IKZF5 (Zinc finger protein Pegasus), Homo sapiens

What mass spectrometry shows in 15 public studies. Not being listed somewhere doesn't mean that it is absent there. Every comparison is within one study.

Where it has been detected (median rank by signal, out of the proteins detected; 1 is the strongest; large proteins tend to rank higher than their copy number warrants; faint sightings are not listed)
HAP1 cells — no. 4300 of 6400 (1 study)
HEK293 cells — no. 5300 of 8200 (1 study)

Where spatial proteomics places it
nucleus — NCI-H1568 cells, NCI-H727 cells
nucleus, including nucleolus — NCI-H322 cells, U251 cells

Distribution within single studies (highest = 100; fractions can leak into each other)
haematopoietic and lymphoid cancer cell lines 100, esophagus cancer cell lines 64, upper aerodigestive tract cancer cell lines 57, large intestine cancer cell lines 57, down to biliary tract cancer cell lines 18
HCC1569 cells 100, HCC1937 cells 96, BT-549 cells 65, MCF7 cells 64, down to LCC2 cells 51

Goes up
narciclasine (24 h) vs DMSO, in human HMC3 microglial cells: 1.6x (n=3)
Torin2 (24 h) vs DMSO, in human HMC3 microglial cells: 1.8x (n=3)

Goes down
gefitinib (48 h) vs untreated, both with control siRNA, in human A431 epidermoid carcinoma cells: 1.3x (n=3)
indisulam (24 h) vs DMSO, in human HCT116 cells: 1.8x (n=6)
10 mM FAC with copper vs 10 mM FAC alone, in human Huh7 hepatoma cells: 1.6x (n=4)

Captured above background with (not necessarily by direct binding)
PLK1-3HA pull-down vs control pull-down, in anti-HA pull-downs from human cultured cells arrested in mitosis with nocodazole and treated with BI-2536: 5.5x (n=6)
AXIN1 pull-down vs rabbit IgG, both DMSO 30 min, in immunoprecipitates from human HCT116 cells: quantified only in AXIN1 DMSO (n=4)
P44L HA-N-MYC pull-down vs control pull-down, in anti-HA pull-downs from human HEK293 cells: quantified only in P44L N-MYC (n=2)
CXXC1 pull-down vs IgG control, in anti-IgG, anti-CXXC1 and anti-SETD1 immunoprecipitations from human multiple myeloma cells: quantified only in CXXC1 IP (n=4)

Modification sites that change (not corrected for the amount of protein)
T233 phosphorylation (Q9H5V7): 30 min anti-IgM stimulation vs unstimulated, both with DMSO solvent, in human BL-2 Burkitt lymphoma cells: 1.6x higher (n=2)